**Prx (Peroxiredoxin) in Vitis vinifera**

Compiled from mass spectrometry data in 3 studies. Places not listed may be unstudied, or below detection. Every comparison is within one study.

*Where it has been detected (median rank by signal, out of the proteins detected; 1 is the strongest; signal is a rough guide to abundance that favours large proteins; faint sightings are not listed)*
berry skin (Vitis vinifera with Vitis berlandieri with Vitis riparia): #28 of 1000 (1 study)
leaf petiole (Vitis vinifera with Grapevine red blotch virus): #56 of 4000 (1 study)
berry skin: #33 of 1000 (1 study)
leaf petiole: #74 of 3900 (1 study)
leaf (Vitis vinifera with Grapevine red blotch virus): #130 of 3000 (1 study)
leaf: #140 of 2900 (1 study)
berry skin (Vitis vinifera with Vitis labrusca): #100 of 820 (1 study)
young leaf (Vitis vinifera with Grapevine red blotch virus): #210 of 2400 (1 study)
young leaf: #220 of 2400 (1 study)

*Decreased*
post-veraison vs pre-veraison, in berry mesocarp of Niagara Rosada grapevine: 1.5-fold (n=3)